**Tmx3, Protein disulfide-isomerase TMX3, Mus musculus (entries 1 to 208 of 416)**

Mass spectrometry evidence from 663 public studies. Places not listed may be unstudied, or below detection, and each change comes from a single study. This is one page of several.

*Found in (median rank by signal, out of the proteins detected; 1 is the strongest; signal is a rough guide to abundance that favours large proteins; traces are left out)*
- KP-1 cells: #260 of 3600 (1 study)
- liver-recruited macrophages: #460 of 4600 (1 study)
- KPK cells: #410 of 3700 (1 study)
- dorsal root ganglion: #660 of 7900 (3 studies, 470 to 790)
- NSC-34 cells: #610 of 6300 (1 study)
- spinal cord macrophages: #700 of 8400 (1 study)
- primary neurons: #750 of 9200 (1 study)
- hepatoma cells: #740 of 8600 (1 study)
- calvaria: #540 of 4600 (1 study)
- femur: #690 of 6200 (1 study)
- pelvis: #700 of 6100 (1 study)
- forebrain excitatory neurons: #630 of 4700 (1 study)
- peritoneal mast cells: #630 of 4700 (1 study)
- forearm bone: #740 of 6400 (1 study)
- liver sinusoidal endothelial cells: #770 of 6500 (1 study)
- MEF cells: #710 of 5100 (1 study)
- dorsal root ganglion macrophages: #430 of 1900 (1 study)
- hematopoietic progenitor cells: #830 of 6600 (1 study)
- bone marrow neutrophils: #690 of 4000 (3 studies, 360 to 1300)
- spleen B cells: #830 of 5900 (2 studies, 750 to 920)
- cortical astrocytes: #890 of 6500 (1 study)
- IMG microglial cells: #1000 of 7700 (2 studies, 740 to 1300)
- cortical cultures: #740 of 4200 (1 study)
- microglia: #920 of 5600 (10 studies, middle half 690 to 1200)
- marginal zone B cells: #860 of 4900 (1 study)
- podocytes: #910 of 5500 (2 studies, 880 to 940)
- splenic marginal zone B cells: #860 of 4900 (1 study)
- natural killer cells: #830 of 4600 (2 studies, 800 to 870)
- blood myeloid cells: #960 of 6000 (1 study)
- alveolar macrophages: #790 of 4000 (1 study)
- cultured microglia: #1100 of 7000 (1 study)
- thymus: #1100 of 7800 (3 studies, 1000 to 1900)
- splenic red pulp macrophages: #1000 of 6400 (1 study)
- bone marrow inflammatory monocytes: #1000 of 6700 (1 study)
- naive CD8+ T cells: #880 of 4700 (2 studies, 520 to 1200)
- bone marrow-derived dendritic cells: #690 of 2900 (2 studies, 660 to 720)
- N9 microglia: #1000 of 6300 (1 study)
- lymph node fibroblastic reticular cells: #680 of 2800 (1 study)
- thoracic aorta: #1200 of 7900 (1 study)
- Th2 cells: #1100 of 7200 (2 studies, 1000 to 1200)
- macrophages: #980 of 5500 (2 studies, 820 to 1100)
- bone marrow-derived dendritic cells (Mus musculus with Murine coronavirus): #670 of 2600 (1 study)
- B cells: #1000 of 6000 (3 studies, 560 to 2900)
- B16-F10 cells: #1100 of 7400 (1 study)
- preosteoclasts: #1000 of 5600 (1 study)
- pancreatic cancer cells: #1100 of 7100 (1 study)
- Neuro-2a cells: #1100 of 6900 (3 studies, 570 to 1300)
- lineage-negative bone marrow cells: #860 of 4000 (1 study)
- glomerular endothelial cells: #860 of 4000 (1 study)
- trachea: #490 of 1300 (1 study)
- embryo head: #1200 of 7400 (1 study)
- peritoneal exudate cells: #950 of 4700 (1 study)
- cerebral microvessels: #670 of 2300 (1 study)
- lymph node T cells: #1200 of 7000 (1 study)
- Hoxb8-derived macrophages: #1000 of 5100 (2 studies, 600 to 1400)
- tenocytes: #1100 of 6200 (1 study)
- CLU177 cells: #910 of 4100 (1 study)
- back skin dermis: #620 of 1900 (1 study)
- pancreatic islets: #1100 of 5900 (5 studies, 890 to 1900)
- Hoxb8-derived neutrophils: #900 of 3900 (1 study)
- kidney glomerulus: #1400 of 8800 (1 study)
- brain endothelial cells: #810 of 3100 (7 studies, 410 to 1500)
- bone marrow-derived macrophages: #1000 of 5100 (11 studies, middle half 910 to 1200)
- C2C12 cells: #1100 of 6100 (2 studies, 1000 to 1300)
- cortical cultures (Mus musculus with Human alphaherpesvirus 1): #960 of 4100 (1 study)
- γδT17 cells: #1200 of 6100 (1 study)
- sciatic nerve: #1200 of 6400 (5 studies, 650 to 2200)
- mast cells: #1200 of 6600 (1 study)
- glomeruli: #1500 of 9700 (1 study)
- Y1 cells: #890 of 3400 (1 study)
- astrocytes: #1300 of 6800 (2 studies, 850 to 1700)
- C2C12 myotubes: #950 of 3700 (4 studies, 450 to 1400)
- peritoneal macrophages: #1300 of 6800 (1 study)
- gonadal white adipocytes: #1400 of 7600 (1 study)
- thalamus: #1500 of 8800 (1 study)
- lung neutrophils: #1000 of 4000 (2 studies, 590 to 1400)
- liver endothelial cells: #1000 of 4100 (1 study)
- RAW264.7 cells: #1200 of 5100 (4 studies, 930 to 1500)
- cardiomyocytes: #1200 of 5800 (2 studies, 840 to 1600)
- cornea: #550 of 1100 (1 study)
- GT1-7 cells: #1000 of 3700 (1 study)
- mesangial cells: #970 of 3500 (1 study)
- pericytes: #1200 of 5000 (1 study)
- forebrain: #1400 of 7600 (1 study)
- synovial fluid cells: #930 of 3100 (1 study)
- inhibitory forebrain neurons: #1000 of 3800 (1 study)
- activated B cells: #1500 of 7800 (2 studies, 1200 to 1700)
- T cells: #1200 of 5100 (4 studies, 850 to 1300)
- CD4+ T cells: #1400 of 6600 (8 studies, middle half 1200 to 2100)
- cardiac endothelial cells: #790 of 2100 (1 study)
- paw skin: #1400 of 6900 (2 studies, 1200 to 1600)
- neural retina: #1400 of 6200 (2 studies, 1200 to 1500)
- blood basophils: #1100 of 3700 (1 study)
- intestinal smooth muscle: #540 of 960 (1 study)
- embryonic fibroblasts: #1200 of 5000 (25 studies, middle half 950 to 1600)
- calvarial osteoblasts: #1200 of 4800 (1 study)
- hippocampal neurons: #1500 of 7300 (2 studies, 1400 to 1600)
- bone marrow: #1400 of 6200 (3 studies, 1000 to 2300)
- ML-1 cells: #1500 of 7000 (1 study)
- small cell lung cancer cells: #1400 of 5700 (1 study)
- mixed forebrain culture: #1100 of 3300 (1 study)
- epididymal white adipose tissue: #1400 of 5500 (4 studies, 950 to 1600)
- lens: #1000 of 3100 (2 studies, 1000 to 1100)
- ear dermis: #820 of 2000 (1 study)
- spinal cord neural stem cells: #1400 of 5400 (1 study)
- CD8+ T cells: #1500 of 6700 (12 studies, middle half 1200 to 1800)
- cytotoxic T cells: #1600 of 6600 (5 studies, 1400 to 2200)
- MIN6 cells: #1400 of 5600 (2 studies, 810 to 2100)
- heart endothelial cells: #560 of 820 (1 study)
- spleen: #1500 of 6300 (12 studies, middle half 960 to 1900)
- lung tumor: #1400 of 5000 (2 studies, 1100 to 1700)
- pluripotent stem cells: #1600 of 7000 (1 study)
- nucleus pulposus: #1300 of 4300 (1 study)
- bone marrow-derived macrophages (Mus musculus with Mycobacterium avium): #920 of 2100 (1 study)
- circle of Willis: #1300 of 4000 (1 study)
- skin: #1500 of 5500 (2 studies, 1400 to 1600)
- colon epithelium (Mus musculus with Citrobacter rodentium): #1600 of 6300 (1 study)
- prefrontal cortex: #1500 of 5600 (4 studies, 1300 to 1700)
- cortex: #1500 of 5400 (2 studies, 1200 to 1800)
- AML cells: #1500 of 5600 (1 study)
- stomach: #1800 of 7700 (3 studies, 1300 to 2800)
- cerebellum: #1200 of 3600 (11 studies, middle half 1100 to 1700)
- brainstem: #1400 of 5000 (2 studies, 1200 to 1600)
- visceral adipose tissue: #1600 of 6300 (2 studies, 1300 to 2000)
- subcutaneous adipose tissue: #1600 of 6200 (2 studies, 1200 to 2000)
- lung: #1500 of 5400 (20 studies, middle half 1100 to 1700)
- cancer-associated fibroblasts: #1500 of 5500 (1 study)
- EpH4 cells: #880 of 1800 (1 study)
- bEnd.3 cells: #1500 of 5300 (2 studies, 1500 to 1600)
- embryonic cerebral cortex: #1700 of 6200 (2 studies, 1500 to 1800)
- subcutaneous white adipose tissue: #1700 of 6100 (3 studies, 1400 to 2500)
- fibroblasts: #1700 of 6400 (2 studies, 1100 to 2300)
- nucleus accumbens: #1600 of 5400 (1 study)
- MutuDC cells: #1700 of 6400 (1 study)
- spinal cord stem cell cultures: #1500 of 4900 (1 study)
- lung fibroblasts: #1800 of 7100 (1 study)
- muscle stem cells: #1700 of 5900 (2 studies, 1600 to 1700)
- hypothalamus: #1500 of 5000 (8 studies, middle half 1400 to 1700)
- pancreatic epithelial cells: #1600 of 5400 (1 study)
- MH22a cells: #1700 of 6300 (1 study)
- aortic arch: #890 of 1700 (1 study)
- sperm: #1400 of 4200 (3 studies, 1100 to 1500)
- skeletal muscle fibers: #940 of 1800 (1 study)
- aorta: #1500 of 4400 (3 studies, 740 to 1500)
- LLC cells: #1600 of 5500 (1 study)
- pulmonary artery smooth muscle cells: #1000 of 2200 (1 study)
- ovary: #1900 of 6900 (2 studies, 1400 to 2300)
- granulosa cells: #1300 of 3200 (1 study)
- diaphragm: #1800 of 6100 (1 study)
- heart left ventricle: #1600 of 5100 (2 studies, 1100 to 2100)
- LM3 cells: #1700 of 5800 (1 study)
- retina: #1500 of 4500 (11 studies, middle half 1400 to 1900)
- BMA3.1A7 cells: #1700 of 5500 (1 study)
- cortico-hippocampal neurons: #1400 of 3800 (1 study)
- T-cell blasts: #1500 of 4100 (1 study)
- bone marrow monocytes: #1500 of 4100 (1 study)
- superior mesenteric artery: #1100 of 2400 (1 study)
- hepatocytes: #1900 of 6600 (3 studies, 1100 to 1900)
- primary myoblasts: #1700 of 5000 (2 studies, 1100 to 2200)
- brain: #1700 of 5100 (41 studies, middle half 1400 to 2000)
- Th17 cells: #1600 of 4600 (2 studies, 1400 to 1700)
- cortical GFP-negative cells: #1500 of 3900 (2 studies)
- E0771 cells: #1800 of 6000 (1 study)
- cerebral cortex: #1700 of 5000 (13 studies, middle half 1300 to 1900)
- leukemia stem cells: #1900 of 6100 (2 studies, 1200 to 2500)
- osteoclasts: #1400 of 3400 (1 study)
- ileum: #1900 of 6100 (1 study)
- cortical neurons: #1800 of 5500 (7 studies, 1100 to 3400)
- jejunum: #2100 of 7600 (2 studies, 1800 to 2500)
- aortic root: #1200 of 2400 (1 study)
- NIH-3T3 cells: #1700 of 4900 (7 studies, 1200 to 2000)
- brown adipose tissue: #1700 of 4700 (7 studies, 1400 to 1900)
- TtT/GF cells: #1100 of 2000 (1 study)
- skin fibroblasts: #1800 of 5400 (1 study)
- soleus muscle: #1700 of 4800 (5 studies, 1200 to 2300)
- cortical thymic epithelial cells: #1300 of 2900 (1 study)
- immortalized bone marrow-derived macrophages: #1700 of 4800 (4 studies, 1100 to 2400)
- activated splenocytes: #1800 of 5000 (1 study)
- corpus callosum: #1800 of 5100 (2 studies, 1700 to 1800)
- Purkinje cells: #1300 of 2600 (1 study)
- proximal colon: #1900 of 5900 (1 study)
- reprogrammed hepatocytes: #1600 of 3800 (1 study)
- striatum: #1900 of 5700 (7 studies, 1100 to 3100)
- glomerulus: #1800 of 5100 (4 studies, 1500 to 3500)
- Hepa 1-6 cells: #2000 of 6100 (2 studies, 1600 to 2400)
- intestinal epithelial cells: #2200 of 7300 (1 study)
- AML12 cells: #1600 of 4100 (3 studies, 1300 to 1900)
- B16 cells: #1900 of 5600 (1 study)
- MPC3 cells: #1300 of 2500 (1 study)
- blood progenitor cells: #2300 of 8300 (1 study)
- bone marrow pro/pre-B cells: #1700 of 4200 (1 study)
- gastrocnemius muscle: #1500 of 3400 (5 studies, 900 to 2000)
- dentate gyrus: #1800 of 4700 (1 study)
- adipose tissue: #2100 of 6500 (1 study)
- BV-2 cells: #2000 of 6200 (3 studies, 2000 to 2500)
- Ba/F3 cells: #1800 of 4900 (3 studies, 1700 to 2100)
- spinal cord: #1500 of 3300 (5 studies, 1300 to 2100)
- right atrium: #1900 of 5500 (2 studies, 1400 to 2400)
- Pfa1 embryonic fibroblasts: #1100 of 1900 (1 study)
- right ventricle: #1800 of 4900 (3 studies, 1700 to 2600)
- mIMCD-3 cells: #1900 of 5100 (2 studies, 1800 to 1900)
- tendon: #1600 of 3600 (1 study)
- left atrium: #1900 of 5300 (2 studies, 1500 to 2400)
- gastric epithelial cells: #1800 of 4400 (1 study)
- distal colon: #2100 of 6000 (1 study)
- left ventricle: #1900 of 4800 (5 studies, 1400 to 2800)
- colon epithelial cells: #1800 of 4700 (5 studies, 990 to 2000)
- hippocampus: #1800 of 4500 (35 studies, middle half 1500 to 2000)